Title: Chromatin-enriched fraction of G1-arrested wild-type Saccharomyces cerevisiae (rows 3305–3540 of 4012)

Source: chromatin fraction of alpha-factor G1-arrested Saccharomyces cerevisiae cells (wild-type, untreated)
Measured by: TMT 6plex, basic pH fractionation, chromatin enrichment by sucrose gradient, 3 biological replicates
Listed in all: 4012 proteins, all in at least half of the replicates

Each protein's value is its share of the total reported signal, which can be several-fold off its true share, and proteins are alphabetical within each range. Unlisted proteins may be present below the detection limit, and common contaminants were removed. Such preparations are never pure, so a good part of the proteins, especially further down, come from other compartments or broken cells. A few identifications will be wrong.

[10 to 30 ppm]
Gene	Accession	Protein	Known location
AHC1	Q12433	Protein AHC1	cytoplasm and nucleus
AHC2	P25649	ADA histone acetyltransferase complex component 2	cytoplasm and nucleus
AIM25	P47140	Altered inheritance rate of mitochondria protein 25	mitochondrion
AIM3	P38266	Altered inheritance of mitochondria protein 3	membrane raft
ALD2	P47771	Aldehyde dehydrogenase [NAD(P)+] 1	cytoplasm
ALG11	P53954	GDP-Man:Man(3)GlcNAc(2)-PP-Dol alpha-1,2-mannosyltransferase	endoplasmic reticulum
APE4	P38821	Aspartyl aminopeptidase 4	cytoplasm and vacuole
APS2	Q00381	AP-2 complex subunit sigma	cell membrane and membrane
ARE1	P25628	Sterol O-acyltransferase 1	endoplasmic reticulum
ARL3	Q02804	ADP-ribosylation factor-like protein 3	Golgi
ASI3	P53983	Probable ERAD-associated E3 ubiquitin-protein ligase ASI1	nucleus
ATG18	P43601	Autophagy-related protein 18	preautophagosomal structure membrane and vacuole
ATG7	P38862	Ubiquitin-like modifier-activating enzyme ATG7	cytoplasm and preautophagosomal structure
ATP12	P22135	Protein ATP12, mitochondrial	mitochondrion
ATP22	P50273	Mitochondrial translation factor ATP22	mitochondrion
ATP25	Q03153	ATPase synthesis protein 25, mitochondrial	mitochondrion
AVL9	Q12500	Late secretory pathway protein AVL9	cytoplasm
BOL1	Q3E793	BolA-like protein 1	mitochondrion
BOP3	P53958	Protein BOP3	cytoplasm and nucleus
BUD14	P27637	Bud site selection protein 14	
BUD16	P39988	Putative pyridoxal kinase BUD16	cytoplasm and nucleus
BUD9	P53226	Bud site selection protein 9	cell membrane and bud neck
CAF4	P36130	CCR4-associated factor 4	mitochondrion
CAT2	P32796	Carnitine O-acetyltransferase, mitochondrial	mitochondrion and peroxisome
CCE1	Q03702	Cruciform cutting endonuclease 1, mitochondrial	mitochondrion
CDC45	Q08032	Cell division control protein 45	nucleus
CHK1	P38147	Serine/threonine-protein kinase CHK1	nucleus
CIN2	P46670	Tubulin-specific chaperone C	cytoplasm and cytoskeleton
COG8	Q04632	Conserved oligomeric Golgi complex subunit 8	Golgi
COQ9	Q05779	Ubiquinone biosynthesis protein COQ9, mitochondrial	mitochondrion
COX1	P00401	Cytochrome c oxidase subunit 1	mitochondrion
COX10	P21592	Protoheme IX farnesyltransferase, mitochondrial	mitochondrion
COX11	P19516	Cytochrome c oxidase assembly protein COX11, mitochondrial	mitochondrion
CPR2	P23285	Peptidyl-prolyl cis-trans isomerase B	secreted
CTS2	Q06350	Sporulation-specific chitinase 2	secreted
CUE2	P36075	Endonuclease CUE2	
CWC2	Q12046	Pre-mRNA-splicing factor CWC2	nucleus
DBP1	P24784	ATP-dependent RNA helicase DBP1	cytoplasm
DET1	Q99288	Broad-range acid phosphatase DET1	cytoplasm and nucleus
DIA1	P54005	Protein DIA1	cytoplasm
DIB1	Q06819	Spliceosomal protein DIB1	nucleus
DIP5	P53388	Dicarboxylic amino acid permease	membrane
DSN1	P40568	Kinetochore-associated protein DSN1	nucleus and chromosome
EAF5	P39995	Chromatin modification-related protein EAF5	nucleus
EAF7	P53911	Chromatin modification-related protein EAF7	nucleus
ECM1	P39715	Shuttling pre-60S factor ECM1	nucleus and nucleolus
ECM38	Q05902	Glutathione hydrolase proenzyme	vacuole
EFM4	P40516	Protein-lysine N-methyltransferase EFM4	cytoplasm
EGH1	P40566	Ergosteryl-beta-glucosidase	cytoplasm and cytosol
ENT1	Q12518	Epsin-1	cytoplasm and membrane
ENT2	Q05785	Epsin-2	cytoplasm and membrane
EOS1	P53938	N-glycosylation protein EOS1	endoplasmic reticulum
ERP3	Q12403	Protein ERP3	endoplasmic reticulum
ESC1	Q03661	Silent chromatin protein ESC1	nucleus
FIG4	P42837	Polyphosphoinositide phosphatase	vacuole
FMP30	Q02883	N-acyl-phosphatidylethanolamine-hydrolyzing phospholipase D, mitochondrial	mitochondrion
FRQ1	Q06389	Calcium-binding protein NCS-1	bud membrane
GAD1	Q04792	Glutamate decarboxylase	
GCN3	P14741	Translation initiation factor eIF2B subunit alpha	cytoplasm and cytosol
GCV1	P48015	Aminomethyltransferase, mitochondrial	mitochondrion
GCV2	P49095	Glycine dehydrogenase (decarboxylating), mitochondrial	mitochondrion
GEA1	P47102	ARF guanine-nucleotide exchange factor 1	cytoplasm and cytosol
GIS3	Q12418	Protein GIS3	cytoplasm and nucleus
GMH1	P36125	Protein GMH1	Golgi and endoplasmic reticulum
GPI12	P23797	N-acetylglucosaminyl-phosphatidylinositol de-N-acetylase	endoplasmic reticulum
GRE2	Q12068	NADPH-dependent methylglyoxal reductase GRE2	cytoplasm and nucleus
GRX4	P32642	Monothiol glutaredoxin-4	
GTR1	Q00582	GTP-binding protein GTR1	vacuole
GTT1	P40582	Glutathione S-transferase 1	endoplasmic reticulum
GYP5	Q12344	GTPase-activating protein GYP5	cytoplasm and bud
GYP7	P48365	GTPase-activating protein GYP7	cytoplasm
HEF3	P53978	Elongation factor 3B	cytoplasm
HFI1	Q12060	SAGA complex subunit HFI1	nucleus
HIS2	P38635	Histidinol-phosphatase	
HMS1	Q12398	Probable transcription factor HMS1	nucleus
HOT13	P36078	Helper of Tim protein 13	mitochondrion
HUA2	Q12134	Protein HUA2	cytoplasm
HUB1	Q6Q546	Ubiquitin-like modifier HUB1	
ICP55	P40051	Intermediate cleaving peptidase 55	nucleus and mitochondrion
IML3	P38265	Inner kinetochore subunit IML3	nucleus and chromosome
IZH2	Q12442	ADIPOR-like receptor IZH2	membrane
KDX1	P36005	Serine/threonine-protein kinase KDX1	
KHA1	P40309	K(+)/H(+) antiporter 1	membrane
KTR4	P38131	Probable mannosyltransferase KTR4	membrane
KTR5	P53966	Probable mannosyltransferase KTR5	membrane
LAG2	Q92325	Cullin-associated NEDD8-dissociated protein 1 homolog	
LAS21	P40367	GPI ethanolamine phosphate transferase 2	endoplasmic reticulum
LEU3	P08638	Regulatory protein LEU3	nucleus
LRG1	P35688	Rho-GTPase-activating protein LRG1	cytoplasm and bud
LSB5	P25369	LAS seventeen-binding protein 5	cytoplasm and cell cortex
MDE1	P47095	Methylthioribulose-1-phosphate dehydratase	cytoplasm
MDH2	P22133	Malate dehydrogenase, cytoplasmic	cytoplasm
MDM32	Q12171	Mitochondrial distribution and morphology protein 32	mitochondrion
MED7	Q08278	Mediator of RNA polymerase II transcription subunit 7	nucleus
MGL2	Q03649	Monoacylglycerol lipase	
MIC12	P38341	MICOS complex subunit MIC12	mitochondrion
MIC26	P50087	MICOS subunit MIC26	mitochondrion
MKK1	P32490	MAP kinase kinase MKK1/SSP32	
MMS2	P53152	Ubiquitin-conjugating enzyme variant MMS2	
MMT1	Q03218	Mitochondrial metal transporter 1	mitochondrion
MMT2	Q08970	Mitochondrial metal transporter 2	mitochondrion
MNE1	P24720	Protein MNE1	
MNL2	Q12205	Putative endoplasmic reticulum mannosidase MNL2	endoplasmic reticulum
MPO1	P25338	2-hydroxy-palmitic acid dioxygenase MPO1	endoplasmic reticulum
MRE11	P32829	Double-strand break repair protein MRE11	nucleus and chromosome
MRM2	P53123	rRNA methyltransferase 2, mitochondrial	mitochondrion
MRP10	O75012	Small ribosomal subunit protein mS37	mitochondrion
MRPL33	P20084	Large ribosomal subunit protein uL30m	mitochondrion
MRPL37	P36532	Large ribosomal subunit protein mL54	mitochondrion
MRPL50	P53724	Large ribosomal subunit protein bL9m	mitochondrion
MRPL51	Q06090	Large ribosomal subunit protein mL43	mitochondrion
MSN2	P33748	Zinc finger protein MSN2	cytoplasm and nucleus
MTC2	P34246	Maintenance of telomere capping protein 2	
MTQ2	Q03920	eRF1 methyltransferase catalytic subunit MTQ2	cytoplasm and nucleus
MTW1	P39731	Kinetochore-associated protein MTW1	chromosome and centromere
MUP1	P50276	High-affinity methionine permease	membrane
MXR2	P25566	Peptide methionine sulfoxide reductase 2	
NCE103	P53615	Carbonic anhydrase	cytoplasm and nucleus
NGK1	Q06204	N-acetylglucosamine kinase	
NTG2	Q08214	Endonuclease III homolog 2	nucleus
OAC1	P32332	Mitochondrial oxaloacetate transport protein	mitochondrion
ORT1	Q12375	Mitochondrial ornithine transporter 1	mitochondrion
OSW7	P43611	Outer spore wall protein 7	
OTU1	P43558	Ubiquitin thioesterase OTU1	cytoplasm and nucleus
PAC10	P48363	Prefoldin subunit 3	
PAD1	P33751	Flavin prenyltransferase PAD1, mitochondrial	mitochondrion
PBI2	P0CT04	Protease B inhibitor 2	cytoplasm
PCI8	P40512	Cop9 signalosome complex subunit 11	cytoplasm and nucleus
PDE2	P06776	3',5'-cyclic-nucleotide phosphodiesterase 2	
PET130	P47065	Protein PET130	mitochondrion
PEX25	Q02969	Peroxisomal membrane protein PEX25	peroxisome
PEX30	Q06169	Peroxisomal membrane protein PEX30	peroxisome
PFK26	P40433	6-phosphofructo-2-kinase 1	
PHO90	P39535	Low-affinity phosphate transporter PHO90	membrane
PIG2	P40187	GSY2-interacting protein PIG2	
PMT3	P47190	Dolichyl-phosphate-mannose--protein mannosyltransferase 3	endoplasmic reticulum
PMU1	P36069	Probable phosphoglycerate mutase PMU1	cytoplasm and nucleus
POL30	P15873	Proliferating cell nuclear antigen	nucleus
POP8	P38208	Ribonucleases P/MRP protein subunit POP8	nucleus
POR2	P40478	Non-selective voltage-gated ion channel 2	mitochondrion
PPH22	P23595	Serine/threonine-protein phosphatase PP2A-2 catalytic subunit	
PRM6	Q04705	Pheromone-regulated membrane protein 6	cell membrane and bud tip
PSF3	Q12146	DNA replication complex GINS protein PSF3	nucleus
PTC4	P38089	Protein phosphatase 2C homolog 4	
PTM1	P32857	Membrane protein PTM1	Golgi and early endosome membrane
RCN2	Q12044	Regulator of calcineurin 2	cytoplasm
RDS2	P19541	Regulator of drug sensitivity 2	cytoplasm and nucleus
REX2	P54964	Oligoribonuclease, mitochondrial	mitochondrion
RGI1	P40043	Respiratory growth induced protein 1	cell membrane
RKM2	Q03942	Ribosomal lysine N-methyltransferase 2	
ROM1	P53046	RHO1 GDP-GTP exchange protein 1	
ROY1	Q04847	Non-SCF-type F-box protein ROY1	cytoplasm and nucleus
RPL34A	P87262	Large ribosomal subunit protein eL34A	cytoplasm
RPL7B	Q12213	Large ribosomal subunit protein uL30B	cytoplasm
RRG8	Q06109	Required for respiratory growth protein 8, mitochondrial	mitochondrion
RSA1	Q08932	Ribosome assembly 1 protein	nucleus
RSM10	Q03201	Small ribosomal subunit protein uS10m	mitochondrion
RXT3	Q07458	Transcriptional regulatory protein RXT3	nucleus
SAE2	P46946	DNA endonuclease SAE2	cytoplasm and nucleus
SAS5	Q99314	Something about silencing protein 5	nucleus
SEC20	P28791	Protein transport protein SEC20	endoplasmic reticulum
SEC65	P29478	Signal recognition particle subunit SEC65	cytoplasm
SHE4	P51534	SWI5-dependent HO expression protein 4	cytoplasm
SHG1	P38337	COMPASS component SHG1	nucleus
SIL1	Q08199	Nucleotide exchange factor SIL1	endoplasmic reticulum
SIP1	P32578	SNF1 protein kinase subunit beta-1	cytoplasm and vacuole
SIS2	P36024	Phosphopantothenoylcysteine decarboxylase subunit SIS2	nucleus and cytoplasm
SMX3	P54999	Small nuclear ribonucleoprotein F	nucleus and cytoplasm
SNC1	P31109	Synaptobrevin homolog 1	endomembrane system
SNC2	P33328	Synaptobrevin homolog 2	endomembrane system
SNP1	Q00916	U1 small nuclear ribonucleoprotein 70 kDa homolog	nucleus
SNT309	Q06091	Pre-mRNA-splicing factor SNT309	nucleus
SOD1	P00445	Superoxide dismutase [Cu-Zn]	cytoplasm and mitochondrion
SPC98	P53540	Spindle pole body component SPC98	nucleus and cytoplasm
SPO71	Q03868	Prospore membrane adapter protein SPO71	prospore membrane
SPT21	P35209	Protein SPT21	
STP2	P38704	Transcription factor STP2	cell membrane and nucleus
STU1	P38198	Protein STU1	nucleus and cytoplasm
SUR7	P54003	Protein SUR7	cell membrane
TAH1	P25638	TPR repeat-containing protein associated with Hsp90	cytoplasm and nucleus
TDA5	Q06417	Uncharacterized oxidoreductase TDA5	mitochondrion
TDP1	P38319	Tyrosyl-DNA phosphodiesterase 1	nucleus
THI7	Q05998	Thiamine transporter	membrane
TMN3	P40071	Transmembrane 9 superfamily member 3	Golgi
TPP1	Q03796	Polynucleotide 3'-phosphatase	nucleus
TRM12	Q04235	tRNA wybutosine-synthesizing protein 2	cytoplasm
TRS20	P38334	Trafficking protein particle complex subunit 20	Golgi and endoplasmic reticulum
TRS31	Q03337	Trafficking protein particle complex subunit 31	Golgi and endoplasmic reticulum
TY1A-H	P0C2I4	Transposon Ty1-H Gag polyprotein	cytoplasm
TY1B-NL2	Q99337	Transposon Ty1-NL2 Gag-Pol polyprotein	cytoplasm and nucleus
TY2B-DR1	Q12472	Transposon Ty2-DR1 Gag-Pol polyprotein	cytoplasm and nucleus
TY2B-OR1	Q12113	Transposon Ty2-OR1 Gag-Pol polyprotein	cytoplasm and nucleus
UBP11	P36026	Ubiquitin carboxyl-terminal hydrolase 11	
UFD1	P53044	Ubiquitin fusion degradation protein 1	
UME6	P39001	Transcriptional regulatory protein UME6	nucleus
VAB2	P40003	Biogenesis of lysosome-related organelles complex 1 subunit VAB2	cytoplasmic vesicle and cytoplasm
VPS20	Q04272	Vacuolar protein sorting-associated protein 20	endosome membrane and vacuole
VPS25	P47142	Vacuolar protein-sorting-associated protein 25	cytoplasm and endosome membrane
VPS3	P23643	Vacuolar protein sorting-associated protein 3	cytoplasm
VPS70	P47161	Vacuolar protein sorting-associated protein 70	membrane
YAP7	Q08182	AP-1-like transcription factor YAP7	nucleus
YAR1	P46683	Ankyrin repeat-containing protein YAR1	
YBR096W	P38256	Probable thioesterase YBR096W	
YDL073W	Q07454	UPF0592 protein YDL073W	
YDL129W	Q07555	Uncharacterized protein YDL129W	cytoplasm and nucleus
YDL144C	Q07589	Uncharacterized protein YDL144C	cytoplasm and nucleus
YDR476C	Q03362	Uncharacterized protein YDR476C	endoplasmic reticulum
YEH1	Q07804	Sterol esterase 1	lipid droplet and membrane
YEH2	Q07950	Sterol esterase 2	cell membrane
YER152C	P10356	Uncharacterized protein YER152C	
YET3	Q07451	Endoplasmic reticulum transmembrane protein 3	endoplasmic reticulum
YFR006W	P43590	Uncharacterized peptidase YFR006W	membrane
YGL185C	P53100	Putative 2-hydroxyacid dehydrogenase YGL185C	
YGL242C	P53066	Ankyrin repeat-containing protein YGL242C	
YGR126W	P53274	Uncharacterized protein YGR126W	
YJL016W	P47072	Uncharacterized protein YJL016W	cytoplasm
YJL070C	P40361	Inactive deaminase YJL070C	
YJL218W	P40892	Putative acetyltransferase YJL218W	
YJU2	P28320	Splicing factor YJU2	nucleus
YKL075C	P36083	Uncharacterized protein YKL075C	
YLR361C-A	Q3E795	Uncharacterized protein YLR361C-A	
YML079W	Q03629	Uncharacterized protein YML079W	
YND1	P40009	Golgi apyrase	Golgi and membrane
YNL095C	P53932	Uncharacterized transporter YNL095C	membrane
YNR034W-A	Q3E841	Uncharacterized protein YNR034W-A	cytoplasm
YNR063W	P53749	Uncharacterized transcriptional regulatory protein YNR063W	nucleus
YNR066C	P53752	Uncharacterized membrane glycoprotein YNR066C	membrane
YOS9	Q99220	Protein OS-9 homolog	endoplasmic reticulum
YPL068C	Q02749	Uncharacterized protein YPL068C	nucleus
YPL107W	Q02873	UPF0651 protein YPL107W, mitochondrial	mitochondrion
YPL113C	Q02961	Putative 2-hydroxyacid dehydrogenase YPL113C	
YPR022C	Q12139	Zinc finger protein YPR022C	cytoplasm and nucleus
YRM1	Q12340	Zinc finger transcription factor YRM1	cytoplasm and nucleus
YUH1	P35127	Ubiquitin carboxyl-terminal hydrolase YUH1	
YUR1	P26725	Probable mannosyltransferase YUR1	Golgi
ZDS2	P54786	Protein ZDS2	